# MYRIP Rab effector MyRIP, Homo sapiens [Q8NFW9]

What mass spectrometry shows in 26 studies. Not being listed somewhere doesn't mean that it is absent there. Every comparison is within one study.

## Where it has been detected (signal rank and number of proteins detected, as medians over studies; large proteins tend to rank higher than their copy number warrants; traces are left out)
iPSC-derived retinal pigment epithelium [no. 110 of 7600 (1 study)]
retinal pigment epithelium [no. 1000 of 7100 (1 study)]
NB1 cells [no. 2900 of 8300 (2 studies, 2700 to 3200)]
prefrontal cortex [no. 3500 of 8500 (1 study)]
temporal cortex [no. 2700 of 4800 (2 studies, 1700 to 3700)]
hippocampus [no. 3200 of 4800 (1 study)]
CA1 region of hippocampus [no. 3600 of 5300 (1 study)]
VCaP cells [no. 4300 of 7100 (1 study)]
dermal microvascular endothelial cells [no. 4100 of 6500 (1 study)]
endothelial colony forming cells [no. 4900 of 8300 (1 study)]
SH-SY5Y cells [no. 4400 of 6500 (2 studies, 2200 to 6500)]
HUVEC [no. 5100 of 8900 (2 studies, 5100 to 5200)]
aortic endothelial cells [no. 5900 of 8600 (1 study)]
kidney endothelial cells [no. 5900 of 8500 (1 study)]
LS180 cells [no. 6900 of 11000 (1 study)]

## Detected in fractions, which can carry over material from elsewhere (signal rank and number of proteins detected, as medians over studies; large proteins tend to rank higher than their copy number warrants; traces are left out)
retinal pigment epithelium, mitochondria-enriched fraction [no. 66 of 4100 (1 study)]
angular gyrus, sarkosyl-insoluble fraction [no. 1800 of 7500 (1 study)]

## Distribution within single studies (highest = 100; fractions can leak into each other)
HAL-01 cells 100, SUP-B15 cells 81, NALL-1 cells 79, TMD5 cells 79, down to HPB-ALL cells 11

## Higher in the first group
TBXT-inhibiting DARPin D4 vs control DARPin E3_5, both with IGFBP3 knockout — human UM-Chor1 chordoma cells expressing Cas9 — 7.7-fold (n=3)

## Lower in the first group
ancestral SARS-CoV-2 (7 days) vs UV-inactivated ancestral virus — human Calu-3 lung adenocarcinoma cells — 1.4-fold (n=3)
ancestral SARS-CoV-2 (7 days) vs not infected — human Calu-3 lung adenocarcinoma cells — 1.4-fold (n=3)
alpha variant SARS-CoV-2 (7 days) vs not infected — human Calu-3 lung adenocarcinoma cells — 1.5-fold (n=3)
iPSC 201B7 vs parental dermal fibroblasts — human induced pluripotent stem cells 201B7 vs human dermal fibroblasts HDF1388 in culture — quantified only in Fibroblasts (n=3)
compound T (48 h) vs DMSO — human LNCaP cells — 1.5-fold (n=3)
12 h after enzymatic dissociation vs undissociated monolayer — human induced pluripotent stem cell-derived retinal pigment epithelium monolayers — 1.5-fold (n=3)
48 h after enzymatic dissociation vs undissociated monolayer — human induced pluripotent stem cell-derived retinal pigment epithelium monolayers — 2.4-fold (n=3)
oscillatory shear stress vs static — human umbilical vein endothelial cells (HUVEC) cultured under flow or static conditions — 2-fold (n=4)
TBXT-inhibiting DARPin D4 vs control DARPin E3_5, both with non-targeting sgRNA — human UM-Chor1 chordoma cells expressing Cas9 — quantified only in control (n=3)

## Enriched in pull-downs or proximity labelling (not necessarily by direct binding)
Rab27a-APEX2 pull-down vs NES-APEX2 pull-down — streptavidin pull-downs of biotinylated proteins from human umbilical vein endothelial cells (HUVEC) — 9.4-fold (n=3)
Rab3b-APEX2 pull-down vs NES-APEX2 pull-down — streptavidin pull-downs of biotinylated proteins from human umbilical vein endothelial cells (HUVEC) — 4.7-fold (n=3)

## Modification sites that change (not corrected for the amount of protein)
S335 phosphorylation (Q8NFW9): 10% serum (10 min) vs untreated — human DLD-1 cells — 1.7-fold lower (n=4)
S335 phosphorylation (Q8NFW9): SCF (8 min) vs untreated — human skin-derived mast cells cultured from skin — 3.7-fold lower (n=3)
S350 phosphorylation (Q8NFW9): SCF (8 min) vs untreated — human skin-derived mast cells cultured from skin — quantified only in SCF 8 min (n=3)
S534 phosphorylation (Q8NFW9): 10% serum (10 min) vs untreated — human BT-474 cells — 80-fold higher (n=4)
S534 phosphorylation (Q8NFW9): SCF (8 min) vs untreated — human skin-derived mast cells cultured from skin — quantified only in SCF 8 min (n=3)
S534 phosphorylation (Q8NFW9): SCF (8 min) vs untreated — human skin-derived mast cells cultured from foreskin tissue — quantified only in SCF 8 min (n=3)
T342 phosphorylation (Q8NFW9): 10% serum (10 min) vs untreated — human cardiac myocytes (HCM) in culture — 6.5-fold lower (n=4)